# Pseudomonas aeruginosa cmoA – Carboxy-S-adenosyl-L-methionine synthase [Q9I5G3]

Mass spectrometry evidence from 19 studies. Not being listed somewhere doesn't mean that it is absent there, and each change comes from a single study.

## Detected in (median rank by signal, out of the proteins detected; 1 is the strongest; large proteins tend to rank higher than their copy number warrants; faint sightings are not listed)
* cultured cells (Pseudomonas aeruginosa with Pseudomonas phage phiKZ) — #1200 of 3000 (2 studies)
* cultured cells — #1200 of 2800 (13 studies, middle half 1100 to 1500)
* cultured cells (Pseudomonas aeruginosa with Pseudomonas phage WCHPA-P1) — #1500 of 3400 (1 study)
* intracellular in epithelial cells (Pseudomonas aeruginosa with Homo sapiens) — #2200 of 4200 (1 study)

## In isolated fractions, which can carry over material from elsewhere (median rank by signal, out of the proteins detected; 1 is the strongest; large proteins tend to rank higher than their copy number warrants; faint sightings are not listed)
* cultured cells, soluble fraction — #640 of 2200 (1 study)

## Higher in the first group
* oxaborole-resistant mutant 10 vs wild type, in Pseudomonas aeruginosa cultured in LB medium to early stationary phase: 1.5x (n=4)
* nutrient-replete growth vs 48 h nitrogen starvation, in Pseudomonas aeruginosa UCBPP-PA14 cells in MOPS minimal medium: 3.6x (n=4)

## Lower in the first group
* carbenicillin (4 h) vs untreated 4 h control, in Pseudomonas aeruginosa clinical isolate LESB58 grown in cation-adjusted Mueller-Hinton broth: 2.1x (n=4)
* 60 min vs 0 min after spectinomycin, in lon disruption mutant, in Pseudomonas aeruginosa PAO1 cells grown in LB: 3.5x (n=3)
* two trpL leader mutations vs miaA deletion alone, in Pseudomonas aeruginosa PA14 cultures: quantified only in miaA deletion (n=3)
* 6 h vs 1 h of growth, in Pseudomonas aeruginosa PA14 liquid cultures: 1.5x (n=4)
* 10 h vs 1 h of growth, in Pseudomonas aeruginosa PA14 liquid cultures: 1.6x (n=4)